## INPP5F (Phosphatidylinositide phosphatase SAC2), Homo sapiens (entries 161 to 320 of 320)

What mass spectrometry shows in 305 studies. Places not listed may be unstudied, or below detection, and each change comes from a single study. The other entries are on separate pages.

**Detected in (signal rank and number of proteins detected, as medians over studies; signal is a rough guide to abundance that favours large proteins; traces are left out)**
  iPSC-derived midbrain progenitor cells	#4600 of 6700 (1 study)
  leukemic stem/progenitor cells	#5000 of 7800 (1 study)
  SW1463 cells	#5200 of 8600 (1 study)
  transplanted colon organoids	#4600 of 6700 (1 study)
  KBM-7 cells	#4900 of 7500 (1 study)
  neural stem cells	#5200 of 8400 (2 studies, 3800 to 6600)
  NCI-H1975 cells	#5000 of 7900 (1 study)
  1BR3-hTERT cells	#4900 of 7400 (1 study)
  H1299 cells	#5000 of 7500 (2 studies, 4900 to 5100)
  renal proximal tubular epithelial cells (Homo sapiens with BK polyomavirus)	#5000 of 7500 (1 study)
  A-498 cells	#5000 of 7400 (1 study)
  endothelial colony forming cells	#5300 of 8300 (1 study)
  renal proximal tubular epithelial cells	#5100 of 7500 (1 study)
  Merkel cell carcinoma xenograft tumor (Homo sapiens with Mus musculus)	#6000 of 11000 (1 study)
  LPS141 cells	#5300 of 8200 (1 study)
  glioblastoma cells	#5500 of 8700 (2 studies, 4200 to 6800)
  HFFF-TERT fibroblasts (Homo sapiens with human cytomegalovirus)	#5000 of 7300 (1 study)
  urothelial cells (Homo sapiens with BK polyomavirus)	#5100 of 7500 (1 study)
  urothelial cells	#5100 of 7500 (1 study)
  lung	#5800 of 9800 (2 studies, 5100 to 6600)
  MEL202 R625G-DEG cells	#5300 of 7900 (1 study)
  U937 cells	#5100 of 7300 (1 study)
  lentoid bodies	#5600 of 8700 (1 study)
  NALM-6 cells	#5500 of 8100 (1 study)
  TT cells	#5500 of 8100 (1 study)
  SK-MEL-147 cells	#5400 of 8000 (1 study)
  A431 cells	#5500 of 7900 (1 study)
  iPSC-derived cardiomyocytes	#6600 of 11000 (1 study)
  T-REx-293 cells	#6200 of 8900 (1 study)
  prostate cancer cells	#6700 of 9600 (1 study)

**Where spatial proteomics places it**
  cytosol, including cytoskeleton (UniProt gives membrane and clathrin-coated pit)	MCF7 cells
  cytosol (UniProt gives membrane and clathrin-coated pit)	HEK293 cells
  endoplasmic reticulum	iNeurons

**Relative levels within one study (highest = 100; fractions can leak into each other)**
  skin cancer cell lines 100, biliary tract cancer cell lines 38, thyroid cancer cells 36, pancreas cancer cell lines 26, down to breast cancer cell lines 18
  SUM185PE cells 100, MDA-MB-231 cells 89, HCC2157 cells 81, MDA-MB-453 cells 69, down to BT-549 cells 57
  embryoid bodies 100, embryonic stem cells 53, foreskin fibroblasts 50
  embryoid bodies 100, embryonic stem cells 77, foreskin fibroblasts 56
  A375 cells 100, SH-4 cells 61, SK-MEL-1 cells 26, SK-MEL-3 cells 6, down to RPMI-7951 cells 3
  Kasumi-2 cells 100, Kasumi-10 cells 77, 697 cells 77, TALL-104 cells 74, down to CCRF-SB cells 30
  COR-L24 cells 100, TT cells 42, KYSE-270 cells 23, SU.86.86 cells 7
  HCT116 cells 100, RPE1 cells 88, U2OS cells 80, HEK293T cells 49
  SK-MEL-2 cells 100, NCI-H2030 cells 17, NCI-H1975 cells 13, LPS141 cells 12, down to Jurkat cells 5

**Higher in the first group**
  human C3A hepatocellular carcinoma cells; 3D culture vs 2D culture: 1.6-fold (n=3)
  10-week cortical organoids differentiated from human induced pluripotent stem cells vs human induced pluripotent stem cells (UCLiOO017-A-1 line); cortical organoids (IDMA medium) vs undifferentiated iPSCs: 5.4-fold (n=3)
  10-week cortical organoids differentiated from human induced pluripotent stem cells vs human induced pluripotent stem cells (UCLiOO017-A-1 line); cortical organoids (BrainPhys medium) vs undifferentiated iPSCs: 5.1-fold (n=3)
  embryoid bodies differentiated from human H9 embryonic stem cells vs human H9 embryonic stem cells; embryoid body differentiation vs undifferentiated stem cells: 1.8-fold (n=3)
  patient-derived GNS166 glioma stem cells cultured as adherent neural stem cell cultures; 5 µM FRB44 vs untreated: 1.5-fold (n=4)
  induced hepatocytes differentiated from human iPSCs in culture vs human induced pluripotent stem cells; induced hepatocytes vs iPSCs, both control: 3.8-fold (n=5)
  human hiPSC-derived Ngn2-induced neurons vs human hiPSCs; Ngn2-induced neurons (18 days) vs hiPSCs: 5.2-fold (n=2)
  human iPSC-derived NGN2-induced glutamatergic neurons; differentiation time point 10 vs time point 1: 3.6-fold (n=2)
  H9 human embryonic stem cells differentiating into induced neurons by NGN2 induction; day 1 vs day 0 of neuronal differentiation: 1.7-fold (n=2)
  H9 human embryonic stem cells differentiating into induced neurons by NGN2 induction; day 2 vs day 0 of neuronal differentiation: 2-fold (n=2)
  H9 human embryonic stem cells differentiating into induced neurons by NGN2 induction; day 4 vs day 0 of neuronal differentiation: 1.6-fold (n=2)
  H9 human embryonic stem cells differentiating into induced neurons by NGN2 induction; day 6 vs day 0 of neuronal differentiation: 2.1-fold (n=2); this study has 3 more such comparisons
  human iPSC-derived NGN2-induced glial-free excitatory neurons (igNeurons) differentiated from iPSCs; 9 days of differentiation vs undifferentiated iPSCs: 6-fold (n=3)
  human iPSC-derived NGN2-induced glial-free excitatory neurons (igNeurons) differentiated from iPSCs; day 40 neurons vs undifferentiated iPSCs: 6.5-fold (n=3)
  human iPSC-derived cells carrying doxycycline-inducible NGN2, cultured feeder-free; day 7 of neuronal induction vs undifferentiated iPSCs: 4.5-fold (n=3)
  human iPSC-derived cells carrying doxycycline-inducible NGN2, cultured feeder-free; day 14 of neuronal induction vs undifferentiated iPSCs: 5-fold (n=3)
  human induced pluripotent stem cells 201B7 vs human dermal fibroblasts HDF1388 in culture; iPSC 201B7 vs parental dermal fibroblasts: 3.8-fold (n=3)
  human iPSC-derived cardiomyocytes; day 60 vs day 5 of maturation, cTnC D65A mutant: 2.8-fold (n=3)
  human KOLF2.1J iPSCs differentiated into neurons in culture; day 3 of neuronal differentiation vs undifferentiated iPSCs: 2.4-fold (n=5)
  human KOLF2.1J iPSCs differentiated into neurons in culture; day 7 of neuronal differentiation vs undifferentiated iPSCs: 4.8-fold (n=5)
  human KOLF2.1J iPSCs differentiated into neurons in culture; day 10 of neuronal differentiation vs undifferentiated iPSCs: 6.5-fold (n=5)
  human KOLF2.1J iPSCs differentiated into neurons in culture; day 14 of neuronal differentiation vs undifferentiated iPSCs: 6.4-fold (n=5); this study has 2 more such comparisons
  human Ff-I01 iPSCs differentiated into hepatocyte-like cells in 2D culture; day 11 of differentiation vs day 0 iPSCs: 1.4-fold (n=3)
  human Ff-I01 iPSCs differentiated into hepatocyte-like cells in 2D culture; day 13 of differentiation vs day 0 iPSCs: 1.9-fold (n=3)
  human Ff-I01 iPSCs differentiated into hepatocyte-like cells in 2D culture; day 17 of differentiation vs day 0 iPSCs: 2.3-fold (n=2)
  human Ff-I01 iPSCs differentiated into hepatocyte-like cells in 2D culture; day 21 of differentiation vs day 0 iPSCs: 2.9-fold (n=3)
  human K029A melanoma cells; pitavastatin (24 h) vs DMSO, in BRAF-inhibitor resistant cells: 1.6-fold (n=3)
  chronically BRAF-inhibitor adapted human K029A melanoma cells; pitavastatin (24 h) vs DMSO, in LacZ-expressing cells: 1.6-fold (n=3)
  human LUHMES cells differentiated towards neurons in culture; day 15 of differentiation vs day 0, wild type: quantified only in WT day 15 (n=3)
  human induced pluripotent stem cell-derived retinal pigment epithelium monolayers; 48 h after enzymatic dissociation vs undissociated monolayer: 1.4-fold (n=3)
  human SEM B-cell acute lymphoblastic leukemia cells carrying an auxin-inducible degron on CTCF; CTCF degradation by IAA (48 h) vs untreated: 1.5-fold (n=3)
  human SH-SY5Y neuroblastoma cells; differentiated vs undifferentiated, wild type: quantified only in Diff WT (n=3)
  chromatin fraction of human U2OS cells; H2O2 (20 min) vs untreated: 2.2-fold (n=4)
  chromatin fraction of human U2OS cells; H2O2 (60 min) vs untreated: 2.1-fold (n=4)
  tissue-engineered human veins; reconditioning with whole blood vs decellularized: 1.4-fold (n=15)

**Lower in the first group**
  human A375 melanoma cells; auranofin vs untreated control: 2.6-fold (n=3)
  human acute myeloid leukaemia cells; TGS1 knockdown vs control shRNA: 1.5-fold (n=3)
  primary B cells isolated from human peripheral blood and cultured; EBV infection (4 days) vs uninfected: 2.1-fold (n=3)
  primary B cells isolated from human peripheral blood and cultured; EBV infection (7 days) vs uninfected: 3.9-fold (n=3)
  primary B cells isolated from human peripheral blood and cultured; EBV infection (14 days) vs uninfected: 9.4-fold (n=3)
  primary B cells isolated from human peripheral blood and cultured; EBV infection (28 days) vs uninfected: 8.9-fold (n=3)
  primary chronic lymphocytic leukemia B cells from peripheral blood of patients, cultured ex vivo; 48 h after BCR stimulation vs before stimulation: 1.7-fold (n=6)
  primary chronic lymphocytic leukemia B cells from peripheral blood of patients, cultured ex vivo; 96 h after BCR stimulation vs before stimulation: 2.5-fold (n=6)
  differentiated epithelial cells of human colon organoids grown in vitro vs stem cells of human colon organoids grown in vitro; differentiated cells vs stem cells: 1.8-fold (n=3)
  human HCT-116 colon cancer cells; CB039 (24 h) vs DMSO: 1.7-fold (n=4)
  human HEK293T cells; MG132 vs DMSO in complete medium: 1.7-fold (n=4)
  human K029A melanoma cells; pitavastatin plus GGPP vs pitavastatin alone, in BRAF-inhibitor resistant cells: 1.8-fold (n=3)
  immortalized human KM155C25 skeletal muscle satellite cells; differentiation day 2 (48 h) vs proliferating myoblasts (day -1): 1.4-fold (n=3)
  immortalized human KM155C25 skeletal muscle satellite cells; differentiation day 3 (72 h) vs proliferating myoblasts (day -1): 1.3-fold (n=3)
  human LN-229 glioblastoma cells stably expressing shRNA; HOTAIRM1 shRNA knockdown vs non-target shRNA: 2.1-fold (n=4)
  human PaTu-8902 pancreatic cancer cells; 5 uM brequinar (7 days) vs DMSO: 1.4-fold (n=3)
  human RD-ES Ewing sarcoma cells with doxycycline-inducible EWSR1-FLI1 shRNA; doxycycline-induced EWSR1-FLI1 knockdown vs untreated: 1.9-fold (n=3)
  human RPE1 cells arrested in G1 with palbociclib; palbociclib alone (enlarged) vs palbociclib plus Torin1 for 6 days: 1.6-fold (n=3)
  in vitro differentiated human SGBS adipocytes; 10 µM TBBPA vs DMSO (8 days): 1.7-fold (n=4)
  human SK-N-BE2 neuroblastoma cells expressing Cas9; MPP8 knockout vs non-targeting control: quantified only in NTC control (n=3)

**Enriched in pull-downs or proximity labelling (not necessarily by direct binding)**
  His-tag pull-downs from cultured human cells; His-VAPA pull-down vs His-GFP alone: 39-fold (n=4)
  streptavidin pull-downs of biotinylated proteins from human HEK293 Flp-In T-REx cells carrying BirA*-FLAG-HDLBP; BirA*-FLAG-HDLBP induced (doxycycline) vs uninduced, both with biotin: quantified only in HDLBP BioID (n=2)
  BioID streptavidin pull-downs from human HEK293T cells; TRMT112-BirA* pull-down vs BirA* alone: 3.9-fold (n=5)
  BioID streptavidin pull-downs from human HEK293T cells; TRMT112-BirA* pull-down vs eGFP-BirA*: 2.9-fold (n=5)
  streptavidin pull-downs of biotinylated proteins from human MRC-5/hTERT lung fibroblasts expressing TurboID fusions; IFNAR1-TurboID vs Lyn11-GFP-TurboID, both with IFN-α2 for 20 min: 9.4-fold (n=3)
  streptavidin pull-downs from human NB4 promyelocytic leukemia cells differentiated with ATRA for 7 days; BirA-KINDLIN3 vs wild type, both with biotin: quantified only in BirA-KINDLIN3 + biotin (n=3)

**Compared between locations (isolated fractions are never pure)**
  Homo sapiens; foreskin fibroblasts vs HS980 embryonic stem cells: 1.4-fold lower (n=3)
  Homo sapiens; immortalized HCMEC/D3 cells vs primary HBMVEC: 2.2-fold lower (n=3)
  Homo sapiens iPSC-derived cortical neurons; neurites vs somata, wild-type ZNF804A: 1.6-fold higher (n=5)
  Homo sapiens; hSYN1::dTomato+ neurons vs SOX2::EGFP+ progenitors at day 120: 1.5-fold higher (n=3)

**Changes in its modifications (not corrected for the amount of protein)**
  S1069 phosphorylation (Q9Y2H2): human HCT116 cells; Salmonella infection (30 min) vs uninfected: 1.5-fold higher (n=3)
  S1069 phosphorylation (Q9Y2H2): human ML-1 cells; 10% serum (10 min) vs untreated: 4.5-fold lower (n=4)
  S1069 phosphorylation (Q9Y2H2): human RPE1 epithelial cells; DYRK1B-SFB overexpression (doxycycline, 36 h) vs DYRK1B control line: 3.3-fold higher (n=2)
  S1103 phosphorylation (Q9Y2H2): human RPE-1 retinal pigment epithelial cells; DYRK1A(WT)-SFB overexpression vs parental: 1.8-fold lower (n=4)
  S1103 phosphorylation (Q9Y2H2): human U251 glioblastoma cells; 10 µM ALGERNON (72 h) vs untreated: 1.6-fold higher (n=4)
  S123 phosphorylation (Q9Y2H2): human PANC-1 pancreatic carcinoma cells; vvDD-IL2 vaccinia virus infection vs mock: 1.4-fold higher (n=4)
  S123 phosphorylation (Q9Y2H2): human retinal pigment epithelial cells; USP7 inhibitor (2 h) vs untreated: 1.5-fold higher (n=3)
  S123 phosphorylation (Q9Y2H2): human retinal pigment epithelial cells; USP7 inhibitor (4 h) vs untreated: 1.9-fold higher (n=2)
  S123 phosphorylation (Q9Y2H2): human retinal pigment epithelial cells; okadaic acid vs untreated: 1.7-fold higher (n=3)
  S123 phosphorylation (Q9Y2H2): human RPE-1 retinal pigment epithelial cells; kinase-dead DYRK1A(K188R)-SFB vs wild-type DYRK1A-SFB overexpression: 1.4-fold higher (n=4)
  S123 phosphorylation (Q9Y2H2): human pluripotent stem cells differentiating into cerebral organoids; 8 days vs 0 min of differentiation: 3-fold higher (n=4)
  S668 phosphorylation (Q9Y2H2): human retinal pigment epithelial cells; USP7 inhibitor (2 h) vs untreated: 1.9-fold higher (n=3)
  S668 phosphorylation (Q9Y2H2): human retinal pigment epithelial cells; USP7 inhibitor (4 h) vs untreated: 3.3-fold higher (n=2)
  S783 phosphorylation (Q9Y2H2): human retinal pigment epithelial cells; USP7 inhibitor (4 h) vs untreated: 1.6-fold higher (n=2)
  S783 phosphorylation (Q9Y2H2): human retinal pigment epithelial cells; okadaic acid vs untreated: 3.4-fold higher (n=3)
  S783 phosphorylation (Q9Y2H2): human RPE1 epithelial cells; DYRK1B-SFB overexpression (doxycycline, 36 h) vs DYRK1B control line: 1.6-fold higher (n=2)
  S793 phosphorylation (Q9Y2H2): human BL-2 Burkitt lymphoma cells; 30 min anti-IgM stimulation vs unstimulated, both with DMSO solvent: 1.5-fold higher (n=2)
  S793 phosphorylation (Q9Y2H2): human cardiac myocytes (HCM) in culture; 10% serum (10 min) vs untreated: 1.6-fold higher (n=4)
  S793 phosphorylation (Q9Y2H2): human ML-1 cells; 10% serum (10 min) vs untreated: 2.2-fold higher (n=4)
  S827 phosphorylation (Q9Y2H2): human PANC-1 pancreatic carcinoma cells; vvDD-IL2 vaccinia virus infection vs mock: 1.4-fold lower (n=4)
  S830 phosphorylation (Q9Y2H2): human A375 melanoma cells; BRAF inhibitor-resistant vs sensitive A375 cells: 10-fold lower (n=3)
  S830 phosphorylation (Q9Y2H2): human BL-2 Burkitt lymphoma cells; 30 min anti-IgM stimulation vs unstimulated, both with DMSO solvent: 1.5-fold lower (n=2)
  S830 phosphorylation (Q9Y2H2): human MIA PaCa-2 cells; 10% serum (10 min) vs untreated: 24-fold lower (n=4)
  S830 phosphorylation (Q9Y2H2): human pluripotent stem cells differentiating into cerebral organoids; 4 days vs 0 min of differentiation: 1.4-fold higher (n=4)
  S830 phosphorylation (Q9Y2H2): human pluripotent stem cells differentiating into cerebral organoids; 8 days vs 0 min of differentiation: 1.3-fold higher (n=4)
  S878 phosphorylation (Q9Y2H2): human cardiac myocytes (HCM) in culture; 10% serum (10 min) vs untreated: 2.1-fold lower (n=4)
  S878 phosphorylation (Q9Y2H2): human DLD-1 cells; 10% serum (10 min) vs untreated: 45-fold lower (n=4)
  S878 phosphorylation (Q9Y2H2): human ML-1 cells; 10% serum (10 min) vs untreated: 1.9-fold lower (n=4)
  S907 phosphorylation (Q9Y2H2): human A549 cells; HBSS starvation (1 h) vs fed DMEM: 2.4-fold higher (n=6)
  S907 phosphorylation (Q9Y2H2): human HaCaT cells; 10% serum (10 min) vs untreated: 2.1-fold higher (n=4)
  S907 phosphorylation (Q9Y2H2): human HCT116 cells; Salmonella infection (30 min) vs uninfected: 2.1-fold higher (n=3)
  S907 phosphorylation (Q9Y2H2): human HCT116 cells; Salmonella infection for 2 h vs 30 min: 1.5-fold lower (n=3)
  S907 phosphorylation (Q9Y2H2): human ML-1 cells; 10% serum (10 min) vs untreated: 1.7-fold higher (n=4)
  S907 phosphorylation (Q9Y2H2): human skin-derived mast cells cultured from skin; SCF (8 min) vs untreated: quantified only in SCF 8 min (n=3)
  S907 phosphorylation (Q9Y2H2): human skin-derived mast cells cultured from foreskin tissue; SCF (8 min) vs untreated: quantified only in SCF 8 min (n=3)
  S935 phosphorylation (Q9Y2H2): human 59M ovarian cancer cells; CT45 siRNA vs control siRNA, untreated: 2.1-fold lower (n=4)
  S935 phosphorylation (Q9Y2H2): human NCI-H358 lung cancer cells; MRTX1257 (24 h) vs DMSO: 1.4-fold lower (n=4)
  S935 phosphorylation (Q9Y2H2): human liver cancer cells; PIM3 overexpression vs control: 1.9-fold higher (n=3)
  S935 phosphorylation (Q9Y2H2): human PANC-1 pancreatic carcinoma cells; vvDD-IL2 vaccinia virus infection vs mock: 1.4-fold lower (n=4)
  S935 phosphorylation (Q9Y2H2): human retinal pigment epithelial cells; USP7 inhibitor (4 h) vs untreated: 1.4-fold higher (n=2)
  S940 phosphorylation (Q9Y2H2): human NCI-H358 lung cancer cells; MRTX1257 (24 h) vs DMSO: 1.6-fold lower (n=4)
  S940 phosphorylation (Q9Y2H2): human HCT116 cells; Salmonella infection (30 min) vs uninfected: 3-fold higher (n=3)
  S940 phosphorylation (Q9Y2H2): human HCT116 cells; Salmonella infection (2 h) vs uninfected: 4.3-fold higher (n=3)
  S940 phosphorylation (Q9Y2H2): human OVCAR5 ovarian cancer cells; cisplatin for 24 h vs untreated, V5 control cells: 1.7-fold lower (n=4)
  S940 phosphorylation (Q9Y2H2): human OVCAR5 ovarian cancer cells; cisplatin for 24 h vs untreated, V5-CT45 cells: 2.4-fold lower (n=4)
  S940 phosphorylation (Q9Y2H2): human pluripotent stem cells differentiating into cerebral organoids; 8 days vs 0 min of differentiation: 1.5-fold higher (n=4)
  S940 phosphorylation (Q9Y2H2): human U251 glioblastoma cells; 10 µM ALGERNON (72 h) vs untreated: 1.5-fold higher (n=4)
  S942 phosphorylation (Q9Y2H2): human A375 melanoma cells; BRAF inhibitor-resistant vs sensitive A375 cells: 5.9-fold lower (n=3)
  S942 phosphorylation (Q9Y2H2): human HCT116 cells; Salmonella infection (30 min) vs uninfected: 1.8-fold lower (n=3)
  S942 phosphorylation (Q9Y2H2): human HCT116 cells; Salmonella infection (2 h) vs uninfected: 2.3-fold lower (n=3)
  S942 phosphorylation (Q9Y2H2): human OVCAR5 ovarian cancer cells; cisplatin for 24 h vs untreated, V5-CT45 cells: 1.9-fold lower (n=4)
  S942 phosphorylation (Q9Y2H2): human PANC-1 pancreatic carcinoma cells; vvDD-IL2 vaccinia virus infection vs mock: 1.9-fold lower (n=4)
  T833 phosphorylation (Q9Y2H2): human PANC-1 pancreatic carcinoma cells; vvDD-IL2 vaccinia virus infection vs mock: 1.6-fold lower (n=4)